GSTA4 (Glutathione S-transferase A4), Homo sapiens

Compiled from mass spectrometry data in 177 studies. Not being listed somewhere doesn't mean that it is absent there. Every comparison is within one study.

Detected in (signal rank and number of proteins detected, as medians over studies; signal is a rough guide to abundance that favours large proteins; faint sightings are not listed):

IMR-32 cells; #270 of 3200 (1 study)
iPSC-derived dopaminergic neurons; #1000 of 8800 (1 study)
pheochromocytoma cells; #650 of 3600 (1 study)
IMR-90 cells; #1100 of 7500 (1 study)
iPSC-derived neuronal cells; #1200 of 7600 (1 study)
Mast97 cells; #1300 of 8700 (1 study)
telencephalic organoids; #1100 of 5900 (1 study)
cortical plate; #760 of 2600 (1 study)
epidermis of skin equivalent; #1000 of 3700 (1 study)
prostate cancer organoids; #1400 of 7100 (1 study)
granulosa cells; #1000 of 3400 (3 studies, 870 to 1400)
double-positive cells; #1300 of 5800 (1 study)
SU-DIPGXIII cells; #910 of 2600 (1 study)
cortical neurons; #860 of 2200 (1 study)
skin organoid epidermis; #1600 of 7100 (1 study)
MAST109 cells; #1700 of 8700 (1 study)
medulloblastoma tumor; #1700 of 8300 (1 study)
iPSC-derived midbrain dopaminergic neurons; #1600 of 6800 (2 studies, 740 to 2400)
neurons; #1500 of 5800 (1 study)
brain organoids (Homo sapiens with Oropouche virus); #1500 of 5200 (1 study)
stem cell-derived islets; #1400 of 4700 (1 study)
stratum corneum; #1200 of 3500 (1 study)
iPSC-derived neurons; #1800 of 7500 (4 studies, 650 to 2400)
adrenal gland; #1700 of 6300 (3 studies, 1100 to 2200)
neural progenitor cells; #2000 of 7300 (3 studies, 1700 to 4500)
tubulointerstitium; #880 of 1300 (1 study)
ventricular zone; #1300 of 2600 (1 study)
Huh1 cells; #1900 of 5900 (2 studies, 1400 to 2400)
KCNR cells; #2400 of 8700 (1 study)
induced neurons; #2400 of 6700 (4 studies, 780 to 3200)
frontal lobe; #1600 of 3000 (1 study)
pluripotent stem cell-derived neurons; #1900 of 4100 (1 study)
iPSC-derived cortical neurons; #2200 of 5500 (2 studies, 1500 to 2900)
diffuse intrinsic pontine glioma cells; #1600 of 2600 (1 study)
cerebral organoids; #2300 of 5700 (8 studies, middle half 1700 to 2700)
pancreatic islets; #2600 of 6900 (1 study)
iPSC-derived neural cells; #2900 of 8300 (1 study)
pancreas; #2300 of 5500 (2 studies, 980 to 3700)
cortical organoids; #2200 of 4900 (4 studies, 1100 to 2500)
iPSC-derived astrocytes (Homo sapiens with JC polyomavirus); #2800 of 7600 (1 study)
medulloblastoma; #2900 of 7700 (2 studies, 1700 to 4000)
articular chondrocytes; #2800 of 7200 (1 study)
tear fluid; #1800 of 3100 (3 studies, 1600 to 1900)
adrenal medulla; #1700 of 2400 (1 study)
skin; #2500 of 5300 (2 studies)
pancreatic duct-like organoids; #2300 of 4200 (1 study)
HAP1 cells; #3000 of 7100 (8 studies, middle half 2800 to 3200)
exocrine pancreas; #2900 of 6700 (1 study)
hepatic progenitor cells; #2100 of 3400 (1 study)
liver; #2800 of 5700 (4 studies, 690 to 4000)
LGG275 astrocytoma cells; #2700 of 5300 (1 study)
choroid plexus organoids; #3000 of 6300 (1 study)
organotypic epidermis; #3200 of 6700 (1 study)
HepG2 cells; #3400 of 7700 (3 studies, 3400 to 3500)
A2780 cells; #3400 of 7300 (1 study)
transplanted colon organoids; #2700 of 4700 (1 study)
differentiated neural progenitor cells; #3000 of 5900 (1 study)
hepatocytes; #2700 of 4500 (1 study)
HEK293T cells; #3500 of 7200 (8 studies, middle half 2800 to 4300)
Merkel cell carcinoma xenograft tumor (Homo sapiens with Mus musculus); #4300 of 11000 (1 study)
iPSC-derived retinal pigment epithelium; #3700 of 7600 (1 study)
2-cell embryo; #3300 of 6100 (1 study)
kidney; #3400 of 6400 (1 study)
cultured adipocytes; #3300 of 6000 (1 study)
esophagus; #3400 of 6000 (1 study)
22Rv1 cells; #3400 of 6000 (3 studies, 3300 to 3800)
white matter; #3700 of 6900 (1 study)
prefrontal cortex; #4200 of 8500 (1 study)
iPSC-derived cardiomyocytes; #3700 of 6500 (3 studies, 3700 to 7300)
SK-N-BE(2) cells; #3600 of 6000 (1 study)
NCI-H660 cells; #4500 of 9500 (1 study)
dermal fibroblasts; #3500 of 5700 (1 study)
lung; #4600 of 9800 (2 studies, 4500 to 4800)
head and neck squamous cell carcinoma tumor; #4500 of 9200 (1 study)
testis; #3600 of 5700 (1 study)
SH-SY5Y cells; #4400 of 8400 (9 studies, middle half 3900 to 4600)
cerebral cortex; #3700 of 5600 (1 study)
stem cell-derived cerebral organoids; #3900 of 5600 (1 study)
induced pluripotent stem cells; #4700 of 7900 (2 studies, 4000 to 5300)
pericytes; #4300 of 6500 (1 study)
BT-549 cells; #4600 of 7500 (1 study)
kidney tubulointerstitium; #4500 of 6800 (1 study)
LNCaP AI cells; #4500 of 6700 (1 study)
melanoma; #4700 of 7300 (1 study)
retinal pigment epithelium; #4600 of 7100 (1 study)
HEK293 cells; #4800 of 7700 (7 studies, 2000 to 6200)
embryoid bodies; #5200 of 9000 (1 study)
Caco-2 cells; #4800 of 7400 (1 study)
Caco-2 cells (Homo sapiens with Severe acute respiratory syndrome coronavirus 2); #4900 of 7400 (1 study)
iPSC-derived midbrain progenitor cells; #4600 of 6700 (1 study)
Flp-In 293 cells; #5000 of 7700 (1 study)
GSC456 glioblastoma stem cells; #4900 of 7000 (1 study)
colon organoids; #5100 of 7500 (1 study)
U2OS cells; #5700 of 9300 (2 studies, 4700 to 6700)
prostate cancer cells; #5900 of 9600 (1 study)
hippocampal graft (Homo sapiens with Mus musculus); #5300 of 7600 (1 study)
MEL202 R625G-DEG cells; #5500 of 7900 (1 study)
foreskin fibroblasts; #5900 of 9000 (1 study)
lentoid bodies; #6000 of 8700 (1 study)
T-REx-293 cells; #6100 of 8900 (1 study)
LNCaP cells; #6100 of 8800 (1 study)
colorectal tumor; #6600 of 10000 (1 study)

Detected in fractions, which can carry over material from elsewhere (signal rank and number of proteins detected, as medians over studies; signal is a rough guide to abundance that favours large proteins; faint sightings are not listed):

amniotic epithelial cells, culture medium; #220 of 890 (1 study)
amniotic mesenchymal stem cells, culture medium; #250 of 970 (1 study)

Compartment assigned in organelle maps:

cytosol; SGBS adipocytes, SGBS preadipocytes
mitochondrion (UniProt gives cytoplasm); iNeurons

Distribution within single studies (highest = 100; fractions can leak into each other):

HCC1187 cells 100, HCC1569 cells 82, BT-549 cells 63, SK-BR-3 cells 53, down to HCC1937 cells 38
CAL-51 cells 100, MDA-MB-157 cells 98, HCC1419 cells 69, HCC38 cells 50, down to T47D cells 32
HCC1599 cells 100, HCC2157 cells 94, BT-549 cells 75, MDA-MB-231 cells 45, down to MDA-MB-453 cells 25
HuH-1 cells 100, PLC/PRF/5 cells 18, HLF cells 18, HepG2 cells 18, down to Hep3B cells 2
HuH-1 cells 100, PLC/PRF/5 cells 18, HepG2 cells 18, HLF cells 18, down to Hep3B cells 2

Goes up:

human 22Rv1 prostate cancer cells vs human RWPE-1 benign prostate epithelial cells; 22Rv1 prostate cancer cells vs benign RWPE-1 cells, both in MEM: quantified only in 22Rv1 (n=3)
adrenal gland tissue from children; adrenocortical tumour vs normal adrenal tissue: 2× (n=32)
human ASC/TERT1 adipose-derived mesenchymal stem cells carrying an empty vector; osteogenic induction for 14 days vs growth medium (day 0), mock control cells: 3.1× (n=3)
human ASC/TERT1 adipose-derived mesenchymal stem cells carrying a control shRNA vector; osteogenic induction for 14 days vs growth medium (day 0), control shRNA cells: 6.9× (n=3)
human BT474 breast cancer cells; 20 µM E2 vs untreated: 3.8× (n=4)
human cerebral organoids derived from stem cells; day 25 vs day 0 of differentiation: 1.4× (n=4)
human cerebral organoids derived from stem cells; day 43 vs day 0 of differentiation: 2.2× (n=4)
human cerebral organoids derived from stem cells; day 70 vs day 0 of differentiation: 2.8× (n=4)
human cerebral organoids derived from stem cells; day 120 vs day 0 of differentiation: 2.4× (n=4)
human neural stem cells differentiated in culture for 14 days vs human neural stem cells in culture; 14 days of differentiation (PBS) vs undifferentiated: 2.8× (n=3)
embryoid bodies differentiated from human H9 embryonic stem cells vs human H9 embryonic stem cells; embryoid body differentiation vs undifferentiated stem cells: 1.8× (n=3)
embryoid bodies differentiated from human HS980 embryonic stem cells vs human HS980 embryonic stem cells; embryoid body differentiation vs undifferentiated stem cells: 3.3× (n=3)
human Flp-In T-REx HEK293 cells inducibly expressing V5-FLAG-tagged GCase or empty vector; E326K GCase overexpression vs empty vector: 1.4× (n=2)
human HEK293T cells; NDUFA8 knockout vs wild type: 1.5× (n=3)
proliferative early-passage human IMR90 lung fibroblasts; Inflachromene (5 days) vs untreated: 2.3× (n=3)
human hiPSC-derived Ngn2-induced neurons vs human hiPSCs; Ngn2-induced neurons (18 days) vs hiPSCs: 27× (n=2)
H9 human embryonic stem cells differentiating into induced neurons by NGN2 induction; day 2 vs day 0 of neuronal differentiation: 1.6× (n=2)
H9 human embryonic stem cells differentiating into induced neurons by NGN2 induction; day 4 vs day 0 of neuronal differentiation: 4.1× (n=2)
H9 human embryonic stem cells differentiating into induced neurons by NGN2 induction; day 6 vs day 0 of neuronal differentiation: 5.1× (n=2)
H9 human embryonic stem cells differentiating into induced neurons by NGN2 induction; day 8 vs day 0 of neuronal differentiation: 9.3× (n=2); this study has 2 more such comparisons
human iPSC-derived cells carrying doxycycline-inducible NGN2, cultured feeder-free; day 7 of neuronal induction vs undifferentiated iPSCs: 12× (n=3)
human iPSC-derived cells carrying doxycycline-inducible NGN2, cultured feeder-free; day 14 of neuronal induction vs undifferentiated iPSCs: 12× (n=3)
human iPSC-derived cardiomyocytes; day 60 vs day 5 of maturation, cTnC D65A mutant: 4× (n=3)
human induced pluripotent stem cells differentiated into keratinocytes in culture; passage 0 vs day 17 of differentiation: 2× (n=5)
human LUHMES cells differentiated towards neurons in culture; day 15 of differentiation vs day 0, wild type: quantified only in WT day 15 (n=3)
human MDA-MB-231 triple-negative breast cancer cells; cisplatin-resistant vs cisplatin-sensitive: 1.6× (n=3)
iPSC-derived neural stem cells from human donors; 3D neurosphere culture vs 2D monolayer culture: 1.7× (n=5)
human ReNcell neural stem cells differentiated into neurons; day 3 vs day 0 of neuronal induction, 2D culture: 2.9× (n=2)
human ReNcell neural stem cells differentiated into neurons; day 8 vs day 0 of neuronal induction, 2D culture: 7.3× (n=2)
human ReNcell neural stem cells differentiated into neurons; day 18 vs day 0 of neuronal induction, 2D culture: 7.4× (n=2)
human ReNcell neural stem cells differentiated into neurons; day 3 vs day 0 of neuronal induction, 3D culture: 1.5× (n=2); this study has 2 more such comparisons
human SH-SY5Y neuroblastoma cells; differentiated vs undifferentiated, wild type: 1.9× (n=3)
human SH-SY5Y neuroblastoma cells; heterozygous USP7 knockout vs wild type, undifferentiated: 2.3× (n=3)
human pluripotent stem cells differentiating into cerebral organoids; 8 days vs 0 min of differentiation: 1.9× (n=4)

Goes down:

differentiated epithelial cells of human colon organoids grown in vitro vs stem cells of human colon organoids grown in vitro; differentiated cells vs stem cells: 2.1× (n=3)
cultured human cells (FamC set); Torin plus ATR inhibitor vs Torin alone: 1.3× (n=4)
pan-cytokeratin-positive keratinocytes laser-microdissected from FFPE skin biopsies of people; toxic epidermal necrolysis vs healthy skin: 1.5× (n=5)
human HEK293 cells; BI03058451 (1 µM, 24 h) vs DMSO: 1.5× (n=3)
human HEK293 cells; cycloheximide (100 µg/ml, 24 h) vs DMSO: 1.4× (n=3)
human HEK293 cells; CC-885 (1 µM, 24 h) vs DMSO: 1.5× (n=3)
human HEK293 cells; ATP5F1B knockout vs wild type: 1.8× (n=3)
human HEK293 wild-type cells; hypoxia (1% O2, 1 week) vs normoxia (21% O2): quantified only in Normoxia (n=3)
human HEK cells with inducible His-tagged SPG7; doxycycline-induced SPG7 E409Q vs uninduced (DMSO): 2× (n=5)
human IMR90 lung fibroblasts; replicative senescent vs proliferative cells: 1.7× (n=4)
human induced pluripotent stem cells 201B7 vs human dermal fibroblasts HDF1388 in culture; iPSC 201B7 vs parental dermal fibroblasts: 2× (n=3)
human Ff-I01 iPSCs differentiated into hepatocyte-like cells in 2D culture; day 4 of differentiation vs day 0 iPSCs: 3.2× (n=2)
human Ff-I01 iPSCs differentiated into hepatocyte-like cells in 2D culture; day 7 of differentiation vs day 0 iPSCs: 3× (n=3)
human Ff-I01 iPSCs differentiated into hepatocyte-like cells in 2D culture; day 9 of differentiation vs day 0 iPSCs: 1.4× (n=3)
human Ff-I01 iPSCs differentiated into hepatocyte-like cells in 2D culture; day 17 of differentiation vs day 0 iPSCs: 2× (n=2)
human LNCaP cells; compound T (48 h) vs DMSO: 2× (n=3)
human NCI-H1944 lung adenocarcinoma cells; IFN-γ (48 h) vs no IFN-γ, both with negative control siRNA: 1.4× (n=3)
human NCI-H1944 lung adenocarcinoma cells; IFN-γ (48 h) vs no IFN-γ, both with PTP4A1 siRNA: 1.6× (n=3)
hSYN1::dTomato-positive cells FACS-sorted from telencephalic organoids grown from human H9 dual reporter stem cells; day 120 vs day 40 in hSYN1::dTomato+ neurons: 1.4× (n=3)
human induced pluripotent stem cell-derived retinal pigment epithelium monolayers; 48 h after enzymatic dissociation vs undissociated monolayer: 1.6× (n=3)
in vitro differentiated human SGBS adipocytes; 10 µM TBBPA vs DMSO (4 days): 3.9× (n=4)
in vitro differentiated human SGBS adipocytes; 10 µM TBBPS vs DMSO (4 days): 3.3× (n=4)
in vitro differentiated human SGBS adipocytes; 10 µM TCBPA vs DMSO (4 days): 2.3× (n=4)
in vitro differentiated human SGBS adipocytes; 10 µM TCBPS vs DMSO (4 days): 2.5× (n=4); this study has 5 more such comparisons
tissue-engineered human veins; reconditioning with whole blood vs decellularized: 1.3× (n=15)

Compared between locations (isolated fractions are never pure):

Homo sapiens; HepG2 cells vs PH5CH hepatocytes: quantified only in HepG2 (n=3)
human neural stem cells; nucleus vs cytosol: 2.9× lower (n=4)

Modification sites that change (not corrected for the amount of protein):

K138 acetylation (O15217): human HAP1 cells; HDAC3 knockout with catalytically inactive HDAC3 vs wild type: 2× lower (n=3)